## Aedes aegypti 5571983, hydroxyacylglutathione hydrolase

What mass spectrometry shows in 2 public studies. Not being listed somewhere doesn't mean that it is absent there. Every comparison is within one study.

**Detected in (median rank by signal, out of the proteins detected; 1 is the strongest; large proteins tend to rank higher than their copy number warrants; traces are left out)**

• larva: no. 400 of 860 (1 study)
• embryo (Aedes aegypti with Wolbachia pipientis): no. 540 of 1000 (1 study)
• testis (Aedes aegypti with Wolbachia pipientis): no. 1300 of 2400 (1 study)